Mus musculus Mettl7b, Methyltransferase-like protein 7B

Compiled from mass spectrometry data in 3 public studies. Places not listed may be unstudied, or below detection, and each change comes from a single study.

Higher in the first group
- 14-week-old vs 4-week-old females — sciatic nerve of C57BL/6J mice — 1.5x (n=3)

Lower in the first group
- DEN-induced tumor vs saline-treated liver — mitochondria isolated from liver of adult C3H/HeJ mice — 1.6x (n=8)
- MYC-driven hepatocellular carcinoma (MYC on) vs normal liver (MYC off) — liver of LAP-tTA/tetO-MYC mice — 1.8x (n=9)